Colon free fatty acids and lysophospholipids in wild-type mice on high-fat versus low-fat diet

Female wild-type mice were fed a high-fat or a low-fat diet for 24 weeks. Their colons were then analysed with a targeted LC-MS/MS panel of free fatty acids and lysophospholipids. The study focuses on the colonic phospholipase sPLA2-X, which generates these lipids from membrane phospholipids.

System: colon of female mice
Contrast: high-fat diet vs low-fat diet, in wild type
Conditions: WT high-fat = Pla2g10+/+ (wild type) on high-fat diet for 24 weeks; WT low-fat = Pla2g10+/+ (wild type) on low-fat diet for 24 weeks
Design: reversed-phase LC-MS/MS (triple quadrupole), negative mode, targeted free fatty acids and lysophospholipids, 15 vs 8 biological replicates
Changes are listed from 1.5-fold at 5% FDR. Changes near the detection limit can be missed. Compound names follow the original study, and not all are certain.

Of 38 compounds tested, 12 were higher and 3 lower in “WT high-fat” than in “WT low-fat”.

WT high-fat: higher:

| Name | Fold | Replicates agreeing |
| --- | --- | --- |
| EPA | 2.9x | 15/15 |
| LPC 18:1 | 2.9x | 15/15 |
| Arachidonic acid | 2.4x | 15/15 |
| LPS 16:0 | 2.3x | 12/15 |
| LPE 18:0 | 2x | 15/15 |
| LPG 18:1 | 2x | 8/8 |
| LPS 18:0 | 1.9x | 11/15 |
| LPC 18:0 | 1.9x | 12/15 |
| LPE 18:1 | 1.8x | 15/15 |
| LPS 18:1 | 1.8x | 13/15 |
| LPA 18:1 | 1.8x | 13/15 |
| LPE 16:0 | 1.7x | 15/15 |

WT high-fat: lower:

| Name | Fold | Replicates agreeing |
| --- | --- | --- |
| Docosapentaenoic acid | 10x | 15/15 |
| LPE 18:2 | 2.8x | 8/8 |
| LPE 16:1 | 1.7x | 15/15 |

The high-fat diet raises EPA, arachidonic acid and many saturated and monounsaturated lysophospholipids, while docosapentaenoic acid and LPE 18:2 fall. A few high-fat replicates show much stronger shifts than the rest, so the fold sizes partly reflect that subset, though the other high-fat mice shift in the same direction.